Title: Seminal vesicle secretory protein 3A (Svs3a), Mus musculus

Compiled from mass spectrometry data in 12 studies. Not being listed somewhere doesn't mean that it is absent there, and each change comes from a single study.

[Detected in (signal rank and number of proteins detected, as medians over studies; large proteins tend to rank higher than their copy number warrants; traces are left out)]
• seminal vesicle fluid; no. 18 of 530 (2 studies, 11 to 26)
• prostate; no. 240 of 3100 (2 studies, 82 to 410)
• quadriceps muscle; no. 680 of 1800 (1 study)
• intestinal crypts; no. 1700 of 4100 (1 study)
• subcutaneous white adipose tissue; no. 2200 of 6900 (2 studies, 960 to 3400)
• adipose tissue; no. 3600 of 6500 (1 study)
• gonadal adipose tissue; no. 4300 of 6400 (1 study)
• colon; no. 5700 of 8800 (1 study)

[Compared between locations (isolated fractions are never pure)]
• kidney vs liver, ZT7 — Mus musculus nuclear extract — quantified only in Kidney ZT7 (n=3)